# Oryctolagus cuniculus SUCLG2 – Succinate--CoA ligase [G1T361]

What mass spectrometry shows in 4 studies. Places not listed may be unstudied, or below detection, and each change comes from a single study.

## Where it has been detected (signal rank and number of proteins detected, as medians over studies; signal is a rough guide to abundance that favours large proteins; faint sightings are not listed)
heart left ventricle	#53 of 4300 (1 study)
liver	#140 of 800 (3 studies, 120 to 360)
liver (Oryctolagus cuniculus with Rabbit haemorrhagic disease virus)	#450 of 1200 (1 study)